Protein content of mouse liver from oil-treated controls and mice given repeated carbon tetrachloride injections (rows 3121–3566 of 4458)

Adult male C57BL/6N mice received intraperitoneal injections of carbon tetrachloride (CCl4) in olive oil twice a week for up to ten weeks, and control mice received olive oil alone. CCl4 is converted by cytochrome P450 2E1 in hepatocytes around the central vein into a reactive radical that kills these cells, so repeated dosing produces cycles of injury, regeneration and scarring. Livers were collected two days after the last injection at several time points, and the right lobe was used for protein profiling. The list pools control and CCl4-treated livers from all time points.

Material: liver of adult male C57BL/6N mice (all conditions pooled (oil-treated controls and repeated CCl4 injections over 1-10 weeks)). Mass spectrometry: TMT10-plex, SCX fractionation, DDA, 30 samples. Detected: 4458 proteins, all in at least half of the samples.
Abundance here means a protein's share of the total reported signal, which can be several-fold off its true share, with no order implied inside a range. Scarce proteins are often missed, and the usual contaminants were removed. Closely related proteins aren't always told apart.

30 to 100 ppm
Activator of 90 kDa heat shock protein ATPase homolog 2 (Ahsa2) [Q8N9S3]; Chitobiosyldiphosphodolichol beta-mannosyltransferase (Alg1) [Q921Q3]; Alsin (Als2) [Q920R0]; ADP-ribosylation factor GTPase-activating protein 3 (Arfgap3) [Q9D8S3]; Arginine and glutamate-rich protein 1 (Arglu1) [Q3UL36]; Arpin (Arpin) [Q9D0A3]; ATPase inhibitor, mitochondrial (Atp5if1) [O35143]; Ataxin-7-like protein 3B (Atxn7l3b) [Q3UD01]; Lipid droplet-regulating VLDL assembly factor AUP1 (Aup1) [P70295]; BRCA1-associated protein (Brap) [Q99MP8]; BRI3-binding protein (Bri3bp) [Q8BXV2]; BRO1 domain-containing protein BROX (Brox) [Q8K2Q7]; Bone marrow stromal antigen 2 (Bst2) [Q8R2Q8]; Biotinidase (Btd) [Q8CIF4]; Tyrosine-protein kinase BTK (Btk) [P35991]; Complement C1r-B subcomponent (C1rb/C1ra) [Q8CFG9]; Cytosolic iron-sulfur assembly component 3 (Ciao3) [Q7TMW6]; Mitochondrial disaggregase (Clpb) [Q60649]; COX assembly mitochondrial protein homolog (Cmc1) [Q9CPZ8]; Conserved oligomeric Golgi complex subunit 7 (Cog7) [Q3UM29]; Cleavage and polyadenylation specificity factor subunit 7 (Cpsf7) [Q8BTV2]; Protein disulfide isomerase Creld1 (Creld1) [Q91XD7]; Cytochrome P450 4A10 (Cyp4a10) [O88833]; Dynactin subunit 3 (Dctn3) [Q9Z0Y1]; DENN domain-containing protein 5B (Dennd5b) [A2RSQ0]; Thymidylate kinase (Dtymk) [P97930]; Cytoplasmic dynein 1 light intermediate chain 2 (Dync1li2) [Q6PDL0]; Interferon-induced, double-stranded RNA-activated protein kinase (Eif2ak2) [Q03963]; Bis(5'-adenosyl)-triphosphatase enpp4 (Enpp4) [Q8BTJ4].
Exosome complex component RRP40 (Exosc3) [Q7TQK4]; Exosome complex exonuclease RRP42 (Exosc7) [Q9D0M0]; FYVE, RhoGEF and PH domain-containing protein 6 (Fgd6) [Q69ZL1]; Bis(5'-adenosyl)-triphosphatase (Fhit) [O89106]; pre-rRNA 2'-O-ribose RNA methyltransferase FTSJ3 (Ftsj3) [Q9DBE9]; Alpha-galactosidase A (Gla) [P51569]; Golgin subfamily A member 4 (Golga4) [Q91VW5]; Histone H3.3 (H3-3a/H3-5) [P84244]; Holocytochrome c-type synthase (Hccs) [P53702]; HEAT repeat-containing protein 3 (Heatr3) [Q8BQM4]; Huntingtin-interacting protein 1 (Hip1) [Q8VD75]; Insulin-like growth factor-binding protein 2 (Igfbp2) [P47877]; Inhibitor of nuclear factor kappa-B kinase subunit beta (Ikbkb) [O88351]; Integrin-linked kinase-associated serine/threonine phosphatase 2C (Ilkap) [Q8R0F6]; E3 ubiquitin-protein ligase Itchy (Itch) [Q8C863]; Lysine-specific histone demethylase 1A (Kdm1a) [Q6ZQ88]; Kinesin-like protein KIF13A (Kif13a) [Q9EQW7]; Kinesin-like protein KIF21A (Kif21a) [Q9QXL2]; Laminin subunit alpha-2 (Lama2) [Q60675]; Ragulator complex protein LAMTOR1 (Lamtor1) [Q9CQ22]; Phospholysine phosphohistidine inorganic pyrophosphate phosphatase (Lhpp) [Q9D7I5]; Alpha-mannosidase 2C1 (Man2c1) [Q91W89]; MAP kinase-activated protein kinase 2 (Mapkapk2) [P49138]; Muscleblind-like protein 1 (Mbnl1/Mbnl2) [Q9JKP5]; NAD-dependent malic enzyme, mitochondrial (Me2) [Q99KE1]; Alpha-1,6-mannosyl-glycoprotein 2-beta-N-acetylglucosaminyltransferase (Mgat2) [Q921V5]; Misshapen-like kinase 1 (Mink1) [Q9JM52]; Adenylyltransferase and sulfurtransferase MOCS3 (Mocs3) [A2BDX3]; Motile sperm domain-containing protein 2 (Mospd2) [Q9CWP6].
Large ribosomal subunit protein bL21m (Mrpl21) [Q9D1N9]; Large ribosomal subunit protein mL49 (Mrpl49) [Q9CQ40]; NADH-ubiquinone oxidoreductase chain 5 (Mtnd5) [P03921]; Myeloid-associated differentiation marker (Myadm) [O35682]; Asparaginyl-tRNA synthetase (Nars2) [Q8BGV0]; Nuclear cap-binding protein subunit 2 (Ncbp2) [Q9CQ49]; Adaptin ear-binding coat-associated protein 2 (Necap2) [Q9D1J1]; Nuclear pore glycoprotein p62 (Nup62) [Q63850]; PALM2-AKAP2 fusion protein (Pakap) [O54931]; Protein mono-ADP-ribosyltransferase PARP14 (Parp14) [Q2EMV9]; Serine/threonine-protein phosphatase PGAM5, mitochondrial (Pgam5) [Q8BX10]; Protein-glucosylgalactosylhydroxylysine glucosidase (Pgghg) [Q8BP56]; Phosphatidylinositol 5-phosphate 4-kinase type-2 gamma (Pip4k2c) [Q91XU3]; Pancreatic triacylglycerol lipase (Pnlip) [Q6P8U6]; Serum paraoxonase/arylesterase 2 (Pon2) [Q62086]; Peptidyl-prolyl cis-trans isomerase G (Ppig) [A2AR02]; cAMP-dependent protein kinase catalytic subunit beta (Prkacb) [P68181]; UPF0688 protein C1orf174 homolog (Q80WR5); Protein C19orf12 homolog (Q8WUR0); Ras-related protein Rap-2c (Rap2c) [Q8BU31]; Reticulocalbin-1 (Rcn1) [Q05186]; N-acylglucosamine 2-epimerase (Renbp) [P82343]; Mitochondrial Rho GTPase 2 (Rhot2) [Q8JZN7]; Store-operated calcium entry-associated regulatory factor (Saraf) [Q8R3Q0]; Nucleoporin SEH1 (Seh1l) [Q8R2U0]; Selenoprotein S (Selenos) [Q9BCZ4]; Serine hydrolase-like protein (Serhl) [Q9EPB5]; Structural maintenance of chromosomes protein 4 (Smc4) [Q8CG47]; Serine racemase (Srr) [Q9QZX7].
SUN domain-containing protein 2 (Sun2) [Q8BJS4]; Synapse-associated protein 1 (Syap1) [Q9D5V6]; TBC1 domain family member 13 (Tbc1d13) [Q8R3D1]; Triadin (Trdn) [E9Q9K5]; Telomerase RNA component interacting RNase (Trir) [Q9D735]; Tumor susceptibility gene 101 protein (Tsg101) [Q61187]; Tetraspanin-9 (Tspan9) [Q8BJU2]; Tetratricopeptide repeat protein 1 (Ttc1) [Q91Z38]; Peroxisomal leader peptide-processing protease (Tysnd1) [Q9DBA6]; Vesicle-associated membrane protein 7 (Vamp7) [P70280]; VPS35 endosomal protein-sorting factor-like (Vps35l) [Q8BWQ6]; Wings apart-like protein homolog (Wapl) [Q65Z40]; Actin nucleation-promoting factor WASL (Wasl) [Q91YD9]; Exportin-5 (Xpo5) [Q924C1]; Tyrosine-protein kinase Yes (Yes1) [Q04736]; Zinc finger and BTB domain-containing protein 20 (Zbtb20) [Q8K0L9].

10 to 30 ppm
ABC-type organic anion transporter ABCA8B (Abca8b) [Q8K440]; ATP-binding cassette sub-family D member 1 (Abcd1) [P48410]; Protein ABHD15 (Abhd15) [Q5F2F2]; Costars family protein ABRACL (Abracl) [Q4KML4]; Acyl-coenzyme A amino acid N-acyltransferase 2 (Acnat2) [Q8BGG9]; Arf-GAP with dual PH domain-containing protein 2 (Adap2) [Q8R2V5]; Mitochondrial inner membrane m-AAA protease component AFG3L1 (Afg3l1) [Q920A7]; Protein argonaute-1 (Ago1/Ago4) [Q8CJG1]; A-kinase anchor protein 13 (Akap13) [E9Q394]; A-kinase anchor protein 8 (Akap8) [Q9DBR0]; A-kinase anchor protein 9 (Akap9) [Q70FJ1]; Polyunsaturated fatty acid lipoxygenase ALOX15 (Alox15) [P39654]; Angiopoietin-related protein 3 (Angptl3) [Q9R182]; Ankyrin repeat and LEM domain-containing protein 2 (Ankle2) [Q6P1H6]; Ankyrin repeat domain-containing protein 2 (Ankrd2) [Q9WV06]; Amyloid-beta precursor protein (App) [P12023]; Arf-GAP with SH3 domain, ANK repeat and PH domain-containing protein 1 (Asap1) [Q9QWY8].
ATP synthase F(0) complex subunit j, mitochondrial (Atp5mj) [P56379]; BAG family molecular chaperone regulator 1 (Bag1) [Q60739]; Bcl-2 homologous antagonist/killer (Bak1) [O08734]; Branched-chain-amino-acid aminotransferase, mitochondrial (Bcat2) [O35855]; Beclin-1 (Becn1) [O88597]; Bridging integrator 2 (Bin2) [D3Z6Q9]; BolA-like protein 2 (Bola2) [Q8BGS2]; Protein BUD31 homolog (Bud31) [Q6PGH1]; Caspase-7 (Casp7) [P97864]; Monocyte differentiation antigen CD14 (Cd14) [P10810]; Pre-mRNA-processing factor 17 (Cdc40) [Q9DC48]; Cdc42 effector protein 4 (Cdc42ep4) [Q9JM96]; Bile salt-activated lipase (Cel) [Q64285]; Rab proteins geranylgeranyltransferase component A 1 (Chm) [Q9QXG2]; Inhibitor of nuclear factor kappa-B kinase subunit alpha (Chuk) [Q60680]; Cold-inducible RNA-binding protein (Cirbp) [P60824]; CLIP-associating protein 1 (Clasp1) [Q80TV8].
Calponin-2 (Cnn2) [Q08093]; Protein canopy homolog 3 (Cnpy3) [Q9DAU1]; Cytochrome c oxidase assembly factor 3 homolog, mitochondrial (Coa3) [Q9D2R6]; Collagen alpha-1(IV) chain (Col4a1) [P02463]; COMM domain-containing protein 10 (Commd10) [Q8JZY2]; COMM domain-containing protein 2 (Commd2) [Q8BXC6]; Cytochrome c oxidase assembly protein COX14 (Cox14) [Q8BH51]; Carboxypeptidase N subunit 2 (Cpn2) [Q9DBB9]; Cleavage and polyadenylation specificity factor subunit 1 (Cpsf1) [Q9EPU4]; Cyclic AMP-responsive element-binding protein 1 (Creb1/Atf1) [Q01147]; Cysteine-rich protein 1 (Crip1) [P63254]; Cytokine receptor-like factor 3 (Crlf3) [Q9Z2L7]; Casein kinase I isoform alpha (Csnk1a1) [Q8BK63]; Transcriptional repressor CTCF (Ctcf) [Q61164]; CBP80/20-dependent translation initiation factor (Ctif) [Q6PEE2]; CTP synthase 2 (Ctps2) [P70303]; Spliceosome-associated protein CWC27 homolog (Cwc27) [Q3TKY6].
NADH-cytochrome b5 reductase 1 (Cyb5r1) [Q9DB73]; Steroid 17-alpha-hydroxylase/17,20 lyase (Cyp17a1) [P27786]; Cytochrome P450 4A14 (Cyp4a14) [O35728]; Death-associated protein 1 (Dap) [Q91XC8]; Dynactin subunit 5 (Dctn5) [Q9QZB9]; Dihydroorotate dehydrogenase (quinone), mitochondrial (Dhodh) [O35435]; Short-chain dehydrogenase/reductase 3 (Dhrs3) [O88876]; ATP-dependent RNA helicase DHX30 (Dhx30) [Q99PU8]; Exosome complex exonuclease RRP44 (Dis3) [Q9CSH3]; Dixin (Dixdc1) [Q80Y83]; Distal membrane-arm assembly complex protein 1 (Dmac1) [Q9CQ00]; DnaJ homolog subfamily C member 9 (Dnajc9) [Q91WN1]; Deoxynucleotidyltransferase terminal-interacting protein 2 (Dnttip2) [Q8R2M2]; Dysferlin (Dysf) [Q9ESD7]; EEF1A lysine methyltransferase 1 (Eef1akmt1) [Q9CY45]; Engulfment and cell motility protein 2 (Elmo2) [Q8BHL5]; ELMO domain-containing protein 2 (Elmod2) [Q8BGF6].
Elongator complex protein 2 (Elp2) [Q91WG4]; Echinoderm microtubule-associated protein-like 3 (Eml3) [Q8VC03]; Cytosolic endo-beta-N-acetylglucosaminidase (Engase) [Q8BX80]; Ectonucleotide pyrophosphatase/phosphodiesterase family member 3 (Enpp3) [Q6DYE8]; Endoplasmic reticulum-Golgi intermediate compartment protein 2 (Ergic2) [Q9CR89]; Epithelial splicing regulatory protein 2 (Esrp2) [Q8K0G8]; Exocyst complex component 5 (Exoc5) [Q3TPX4]; Exosome complex component RRP45 (Exosc9) [Q9JHI7]; Coagulation factor X (F10) [O88947]; Protein FAM234A (Fam234a) [Q8C0Z1]; Phenylalanine--tRNA ligase, mitochondrial (Fars2) [Q99M01]; Fibulin-5 (Fbln5) [Q9WVH9]; Fibromodulin (Fmod) [P50608]; Fructosamine-3-kinase (Fn3k) [Q9ER35]; RNA-binding protein FXR2 (Fxr2) [Q9WVR4]; Polypeptide N-acetylgalactosaminyltransferase 2 (Galnt2) [Q6PB93]; Galactose-1-phosphate uridylyltransferase (Galt) [Q03249].
H/ACA ribonucleoprotein complex subunit 1 (Gar1) [Q9CY66]; Transcriptional repressor p66 alpha (Gatad2a) [Q8CHY6]; Guanylate-binding protein 3 (Gbp3) [Q61107]; Golgi to ER traffic protein 4 homolog (Get4) [Q9D1H7]; Growth hormone-inducible transmembrane protein (Ghitm) [Q91VC9]; ARF GTPase-activating protein GIT2 (Git2) [Q9JLQ2]; Glutaredoxin-1 (Glrx) [Q9QUH0]; GDP-mannose 4,6 dehydratase (Gmds) [Q8K0C9]; Guanine nucleotide-binding protein subunit alpha-13 (Gna13) [P27601]; Golgin subfamily A member 5 (Golga5) [Q9QYE6]; Golgi pH regulator (Gpr89) [Q8BS95]; G protein-regulated inducer of neurite outgrowth 3 (Gprin3) [Q8BWS5]; Glutathione peroxidase 7 (Gpx7) [Q99LJ6]; Progranulin (Grn) [P28798]; G-rich sequence factor 1 (Grsf1) [Q8C5Q4]; Glutamate-rich WD repeat-containing protein 1 (Grwd1) [Q810D6]; General transcription factor 3C polypeptide 4 (Gtf3c4) [Q8BMQ2].
H-2 class II histocompatibility antigen, A beta chain (H2-Ab1) [P14483]; Hepcidin-2 (Hamp2/Hamp) [Q80T19]; 2-Hydroxyacid oxidase 2 (Hao2) [Q9NYQ2]; Heparan-alpha-glucosaminide N-acetyltransferase (Hgsnat) [Q3UDW8]; Hexokinase-3 (Hk3) [Q3TRM8]; Non-histone chromosomal protein HMG-14 (Hmgn1) [P18608]; Heat shock 70 kDa protein 14 (Hspa14) [Q99M31]; Heat shock-related 70 kDa protein 2 (Hspa2) [P17156]; Hsp70-binding protein 1 (Hspbp1) [Q99P31]; Huntingtin (Htt) [P42859]; Huntingtin-interacting protein K (Hypk) [Q9CR41]; Interferon-induced protein with tetratricopeptide repeats 2 (Ifit2) [Q64112]; Interferon-induced transmembrane protein 3 (Ifitm3) [Q9CQW9]; Insulin receptor (Insr) [P15208]; Integrator complex subunit 7 (Ints7) [Q7TQK1]; Importin-11 (Ipo11) [Q8K2V6]; Integral membrane protein 2B (Itm2b) [O89051].
Influenza virus NS1A-binding protein homolog (Ivns1abp) [Q920Q8]; Protein KTI12 homolog (Kti12) [Q9D1R2]; Ragulator complex protein LAMTOR2 (Lamtor2) [Q9JHS3]; Phosphatidylcholine-sterol acyltransferase (Lcat) [P16301]; Lysocardiolipin acyltransferase 1 (Lclat1) [Q3UN02]; Low density lipoprotein receptor adapter protein 1 (Ldlrap1) [Q8C142]; LIM and senescent cell antigen-like-containing domain protein 1 (Lims1) [Q99JW4]; LIM and senescent cell antigen-like-containing domain protein 2 (Lims2) [Q91XD2]; Leucine-rich repeat-containing protein 40 (Lrrc40) [Q9CRC8]; U6 snRNA-associated Sm-like protein LSm8 (Lsm8) [Q6ZWM4]; E3 ubiquitin-protein transferase MAEA (Maea) [Q4VC33]; Mitogen-activated protein kinase kinase kinase 20 (Map3k20) [Q9ESL4]; Microtubule-associated protein RP/EB family member 3 (Mapre3) [Q6PER3]; Microtubule-associated serine/threonine-protein kinase 3 (Mast3) [Q3U214]; Cell surface glycoprotein MUC18 (Mcam) [Q8R2Y2]; Methylmalonyl-CoA epimerase, mitochondrial (Mcee) [Q9D1I5]; DNA replication licensing factor MCM5 (Mcm5) [P49718].
DNA replication licensing factor MCM7 (Mcm7) [Q61881]; Mitofusin-2 (Mfn2) [Q80U63]; E3 ubiquitin-protein ligase MIB1 (Mib1) [Q80SY4]; Calcium uptake protein 2, mitochondrial (Micu2) [Q8CD10]; Target of rapamycin complex subunit LST8 (Mlst8) [Q9DCJ1]; Carbohydrate-responsive element-binding protein (Mlxipl) [Q99MZ3]; MOB-like protein phocein (Mob4) [Q6PEB6]; Molybdopterin synthase sulfur carrier subunit (Mocs2) [Q9Z224]; Large ribosomal subunit protein uL14m (Mrpl14) [Q9D1I6]; Large ribosomal subunit protein uL24m (Mrpl24) [Q9CQ06]; Large ribosomal subunit protein mL42 (Mrpl42) [Q9CPV3]; Large ribosomal subunit protein mL45 (Mrpl45) [Q9D0Q7]; Large ribosomal subunit protein mL55 (Mrpl55) [Q9CZ83]; Large ribosomal subunit protein bL9m (Mrpl9) [Q99N94]; Small ribosomal subunit protein uS2m (Mrps2) [Q924T2]; Small ribosomal subunit protein mS26 (Mrps26) [Q80ZS3]; Small ribosomal subunit protein mS33 (Mrps33) [Q9D2R8].
Small ribosomal subunit protein bS6m (Mrps6) [P58064]; Methylsterol monooxygenase 1 (Msmo1) [Q9CRA4]; NADH-ubiquinone oxidoreductase chain 2 (mt-Nd2) [P03893]; Metastasis-associated protein MTA1 (Mta1) [Q8K4B0]; Mitochondrial fission regulator 1-like (Mtfr1l) [Q9CWE0]; Myotubularin (Mtm1) [Q9Z2C5]; Phosphatidylinositol-3-phosphate phosphatase MTMR1 (Mtmr1) [Q9Z2C4]; Major urinary protein 17 (Mup17) [B5X0G2]; Myosin-3 (Myh3) [P13541]; N-acetylated-alpha-linked acidic dipeptidase 2 (Naalad2) [Q9CZR2]; NAD kinase (Nadk) [P58058]; N-acylneuraminate-9-phosphatase (Nanp) [Q9CPT3]; Neural cell adhesion molecule 1 (Ncam1) [P13595]; Neutrophil cytosol factor 1 (Ncf1) [Q09014]; Complex I intermediate-associated protein 30, mitochondrial (Ndufaf1) [Q9CWX2]; NADH dehydrogenase [ubiquinone] 1 alpha subcomplex assembly factor 3 (Ndufaf3) [Q9JKL4]; Na(+)/H(+) exchange regulatory cofactor NHE-RF2 (Nherf2) [Q9JHL1].
Protein NipSnap homolog 2 (Nipsnap2) [O55126]; Nischarin (Nisch) [Q80TM9]; Nucleolar complex protein 4 homolog (Noc4l) [Q8BHY2]; Polynucleotide 5'-hydroxyl-kinase NOL9 (Nol9) [Q3TZX8]; Carboxyl-terminal PDZ ligand of neuronal nitric oxide synthase protein (Nos1ap) [Q9D3A8]; N-acetylneuraminate lyase (Npl) [Q9DCJ9]; Cancer-related nucleoside-triphosphatase homolog (Ntpcr) [Q9CQA9]; ADP-sugar pyrophosphatase (Nudt5) [Q9JKX6]; Nuclear pore complex protein Nup133 (Nup133) [Q8R0G9]; Nuclear pore membrane glycoprotein 210 (Nup210) [Q9QY81]; Nucleoporin Nup43 (Nup43) [P59235]; One cut domain family member 3 (Onecut3/Onecut1/Onecut2) [Q8K557]; Optic atrophy 3 protein homolog (Opa3) [Q505D7]; Alpha-1-acid glycoprotein 1 (Orm1) [Q60590]; Prolyl 3-hydroxylase 1 (P3h1) [Q3V1T4]; Pantothenate kinase 3 (Pank3/Pank1) [Q8R2W9]; Protein mono-ADP-ribosyltransferase PARP12 (Parp12) [Q8BZ20].
Phosducin-like protein 3 (Pdcl3) [Q8BVF2]; Peroxisomal membrane protein 11B (Pex11b) [Q9Z210]; Peroxisomal membrane protein PEX13 (Pex13) [Q9D0K1]; ATP-dependent 6-phosphofructokinase, platelet type (Pfkp) [Q9WUA3]; GPI inositol-deacylase (Pgap1) [Q3UUQ7]; Geranylgeranyl transferase type-1 subunit beta (Pggt1b) [Q8BUY9]; Pyroglutamyl-peptidase 1 (Pgpep1) [Q9ESW8]; Phosphorylase b kinase regulatory subunit alpha, skeletal muscle isoform (Phka1) [P18826]; Pleckstrin homology-like domain family B member 2 (Phldb2) [Q8K1N2]; GPI-anchor transamidase component PIGS (Pigs) [Q6PD26]; GPI-anchor transamidase component PIGT (Pigt) [Q8BXQ2]; Phosphatidylinositol 4-phosphate 3-kinase C2 domain-containing subunit alpha (Pik3c2a) [Q61194]; Peptidyl-prolyl cis-trans isomerase NIMA-interacting 4 (Pin4) [Q9CWW6]; Serine/threonine-protein kinase N1 (Pkn1) [P70268]; Serine/threonine-protein kinase N2 (Pkn2) [Q8BWW9]; Phospholipase B-like 1 (Plbd1) [Q8VCI0]; 1-phosphatidylinositol 4,5-bisphosphate phosphodiesterase beta-1 (Plcb1) [Q9Z1B3].
1-phosphatidylinositol 4,5-bisphosphate phosphodiesterase gamma-1 (Plcg1) [Q62077]; 5'-3' exonuclease PLD3 (Pld3) [O35405]; Pleckstrin homology domain-containing family A member 6 (Plekha6) [Q7TQG1]; Perilipin-4 (Plin4) [O88492]; Probable thioesterase PNKD (Pnkd) [Q69ZP3]; Inactive pancreatic lipase-related protein 1 (Pnliprp1) [Q5BKQ4]; Protein O-glucosyltransferase 1 (Poglut1) [Q8BYB9]; DNA-directed RNA polymerase II subunit RPB1 (Polr2a) [P08775]; DNA-directed RNA polymerase II subunit RPB3 (Polr2c) [P97760]; Serine/threonine-protein phosphatase 1 regulatory subunit 10 (Ppp1r10) [Q80W00]; Serine/threonine-protein phosphatase 4 regulatory subunit 2 (Ppp4r2) [Q0VGB7]; Lysosomal Pro-X carboxypeptidase (Prcp) [Q7TMR0]; Protein kinase C beta type (Prkcb) [P68404]; Protein arginine N-methyltransferase 5 (Prmt5) [Q8CIG8]; Serine/threonine-protein kinase PRP4 homolog (Prp4k) [Q61136]; Phosphoribosyl pyrophosphate synthase-associated protein 2 (Prpsap2) [Q8R574]; Prostamide/prostaglandin F synthase (Prxl2b) [Q9DB60].
Proline-serine-threonine phosphatase-interacting protein 2 (Pstpip2) [Q99M15]; Focal adhesion kinase 1 (Ptk2) [P34152]; Parathymosin (Ptms) [Q9D0J8]; Tyrosine-protein phosphatase non-receptor type 9 (Ptpn9) [O35239]; Receptor-type tyrosine-protein phosphatase alpha (Ptpra) [P18052]; Receptor-type tyrosine-protein phosphatase delta (Ptprd) [Q64487]; Receptor-type tyrosine-protein phosphatase F (Ptprf) [A2A8L5]; KH domain-containing RNA-binding protein QKI (Qki) [Q9QYS9]; Sulfhydryl oxidase 1 (Qsox1) [Q8BND5]; Rab3 GTPase-activating protein non-catalytic subunit (Rab3gap2) [Q8BMG7]; Retinoic acid receptor responder protein 2 (Rarres2) [Q9DD06]; Ribonucleoprotein PTB-binding 1 (Raver1) [Q9CW46]; Histone-binding protein RBBP7 (Rbbp7) [Q60973]; Serine hydrolase RBBP9 (Rbbp9) [O88851]; RNA binding protein fox-1 homolog 2 (Rbfox2/Rbfox3/Rbfox1) [Q8BP71]; RNA-binding protein 15 (Rbm15) [Q0VBL3]; RNA-binding protein 26 (Rbm26) [Q6NZN0].
RNA-binding protein 4 (Rbm4/Rbm4b) [Q8C7Q4]; RNA-binding protein 5 (Rbm5) [Q91YE7]; RCC1 and BTB domain-containing protein 2 (Rcbtb2) [Q99LJ7]; Reticulocalbin-3 (Rcn3) [Q8BH97]; Riboflavin kinase (Rfk) [Q8CFV9]; RAB7A-interacting MON1-CCZ1 complex subunit 1 (Rimoc1) [Q8BR90]; Receptor-interacting serine/threonine-protein kinase 1 (Ripk1) [Q60855]; Required for meiotic nuclear division protein 1 homolog (Rmnd1) [Q8CI78]; E3 ubiquitin-protein ligase RNF14 (Rnf14) [Q9JI90]; Replication protein A 14 kDa subunit (Rpa3) [Q9CQ71]; Ribonuclease P protein subunit p30 (Rpp30) [O88796]; Ribosomal protein S6 kinase alpha-1 (Rps6ka1) [P18653]; RRP15-like protein (Rrp15) [Q9CYX7]; Protein RUFY3 (Rufy3) [Q9D394]; Ryanodine receptor 1 (Ryr1) [E9PZQ0]; SAYSvFN domain-containing protein 1 (Saysd1) [Q8K190]; SCY1-like protein 2 (Scyl2) [Q8CFE4].
Syndecan-4 (Sdc4) [O35988]; 45 kDa calcium-binding protein (Sdf4) [Q61112]; Protein Z-dependent protease inhibitor (Serpina10) [Q8R121]; Pigment epithelium-derived factor (Serpinf1) [P97298]; Splicing factor 3B subunit 4 (Sf3b4) [Q8QZY9]; Endophilin-B2 (Sh3glb2) [Q8R3V5]; Sialoadhesin (Siglec1) [Q62230]; Solute carrier family 12 member 9 (Slc12a9) [Q99MR3]; Solute carrier family 22 member 1 (Slc22a1) [O08966]; Zinc transporter 7 (Slc30a7) [Q9JKN1]; Acetyl-coenzyme A transporter 1 (Slc33a1) [Q99J27]; Electrogenic sodium bicarbonate cotransporter 1 (Slc4a4) [O88343]; Solute carrier organic anion transporter family member 1A4 (Slco1a4) [Q9EP96]; SRA stem-loop-interacting RNA-binding protein, mitochondrial (Slirp) [Q9D8T7]; Small acidic protein (Smap) [Q9R0P4]; Small integral membrane protein 12 (Smim12) [Q78RX3]; Sphingomyelin phosphodiesterase 2 (Smpd2) [O70572].
Cyclic GMP-AMP phosphodiesterase SMPDL3A (Smpdl3a) [P70158]; SNARE-associated protein Snapin (Snapin) [Q9Z266]; Alpha-synuclein (Snca) [O55042]; Small nuclear ribonucleoprotein Sm D1 (Snrpd1) [P62315]; NHP2-like protein 1 (Snu13) [Q9D0T1]; Sorting nexin-18 (Snx18) [Q91ZR2]; Sorting nexin-27 (Snx27) [Q3UHD6]; SPRY domain-containing protein 4 (Spryd4) [Q91WK1]; Serine/arginine-rich splicing factor 9 (Srsf9) [Q9D0B0]; Signal transducing adapter molecule 2 (Stam2) [O88811]; Signal transducer and transcription activator 6 (Stat6) [P52633]; Serine/threonine-protein kinase 3 (Stk3) [Q9JI10]; Serine/threonine-protein kinase 38-like (Stk38l) [Q7TSE6]; Formylglycine-generating enzyme (Sumf1) [Q8R0F3]; Small ubiquitin-related modifier 1 (Sumo1) [P63166]; Small ubiquitin-related modifier 2 (Sumo2/Sumo3) [P61957]; Switch-associated protein 70 (Swap70) [Q6A028].
Nesprin-2 (Syne2) [Q6ZWQ0]; Synaptogyrin-2 (Syngr2) [O55101]; Synaptophysin-like protein 1 (Sypl1) [O09117]; E3 ubiquitin-protein ligase synoviolin (Syvn1) [Q9DBY1]; Transmembrane anterior posterior transformation protein 1 (Tapt1) [Q4VBD2]; Deoxyribonuclease TATDN1 (Tatdn1) [Q6P8M1]; TBC1 domain family member 17 (Tbc1d17) [Q8BYH7]; Treacle protein (Tcof1) [O08784]; THO complex subunit 1 (Thoc1) [Q8R3N6]; tRNA (guanine(6)-N(2))-methyltransferase THUMP3 (Thumpd3) [P97770]; Calcium load-activated calcium channel (Tmco1) [Q921L3]; Transmembrane protein 11, mitochondrial (Tmem11) [Q8BK08]; Transmembrane protein 115 (Tmem115) [Q9WUH1]; Transmembrane protein 120A (Tmem120a) [Q8C1E7]; Transmembrane protein 41B (Tmem41b) [Q8K1A5]; Transmembrane protein 43 (Tmem43) [Q9DBS1]; Transmembrane protein 62 (Tmem62) [Q8BXJ9].
Lysoplasmalogenase TMEM86B (Tmem86b) [Q497J1]; Troponin C, slow skeletal and cardiac muscles (Tnnc1) [P19123]; Troponin T, slow skeletal muscle (Tnnt1) [O88346]; Mitochondrial import receptor subunit TOM20 homolog (Tomm20) [Q9DCC8]; Trafficking protein particle complex subunit 13 (Trappc13) [Q3TIR1]; Activating signal cointegrator 1 (Trip4) [Q9QXN3]; CCA tRNA nucleotidyltransferase 1, mitochondrial (Trnt1) [Q8K1J6]; Transformation/transcription domain-associated protein (Trrap) [Q80YV3]; Tetratricopeptide repeat protein 39B (Ttc39b) [Q8BYY4]; Gamma-taxilin (Txlng) [Q8BHN1]; Ubiquitin-associated protein 2 (Ubap2) [Q91VX2]; (E3-independent) E2 ubiquitin-conjugating enzyme UBE2O (Ube2o) [Q6ZPJ3]; Ubiquitin-conjugating enzyme E2 R2 (Ube2r2) [Q6ZWZ2]; Ubiquitin conjugation factor E4 B (Ube4b) [Q9ES00]; Ubiquilin-2 (Ubqln2) [Q9QZM0]; Vesicle transport protein USE1 (Use1) [Q9CQ56]; Ubiquitin carboxyl-terminal hydrolase 46 (Usp46/Usp12) [P62069].
Ubiquitin carboxyl-terminal hydrolase 8 (Usp8) [Q80U87]; Vasodilator-stimulated phosphoprotein (Vasp) [P70460]; Vacuolar ATPase assembly protein VMA22 (Vma22) [Q8VE99]; Vacuolar protein sorting-associated protein 26C (Vps26c) [O35075]; Vacuolar protein sorting-associated protein 45 (Vps45) [P97390]; Vacuolar protein sorting-associated protein 53 homolog (Vps53) [Q8CCB4]; WW domain-binding protein 11 (Wbp11) [Q923D5]; WW domain-binding protein 2 (Wbp2) [P97765]; WD repeat-containing protein 13 (Wdr13) [Q91V09]; pre-mRNA 3' end processing protein WDR33 (Wdr33) [Q8K4P0]; WD repeat-containing protein 81 (Wdr81) [Q5ND34]; Zinc finger CCCH domain-containing protein 11A (Zc3h11a) [Q6NZF1]; Zinc finger CCCH domain-containing protein 14 (Zc3h14) [Q8BJ05]; AN1-type zinc finger protein 6 (Zfand6) [Q9DCH6]; Zinc finger FYVE domain-containing protein 1 (Zfyve1) [Q810J8]; Zinc finger protein 22 (Znf22) [Q9ERU3]; DBIRD complex subunit ZNF326 (Znf326) [O88291].
E3 ubiquitin-protein ligase ZNF598 (Znf598) [Q80YR4]; Zinc finger protein ZPR1 (Zpr1) [Q62384]; Zinc finger ZZ-type and EF-hand domain-containing protein 1 (Zzef1) [Q5SSH7].